## Burkholderia cenocepacia BCAM2556 (Purine nucleoside permease)

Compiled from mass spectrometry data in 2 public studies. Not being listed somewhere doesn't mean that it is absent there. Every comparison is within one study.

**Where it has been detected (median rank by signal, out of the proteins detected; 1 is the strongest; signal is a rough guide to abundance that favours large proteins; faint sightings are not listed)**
cultured cells; rank 540 of 2200 (2 studies, 440 to 650)

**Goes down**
pglL deletion vs wild type, in Burkholderia cenocepacia K56-2 whole cells grown in LB: 1.5-fold (n=5)
OGC deletion vs wild type, in Burkholderia cenocepacia K56-2 whole cells grown in LB: 1.5-fold (n=5)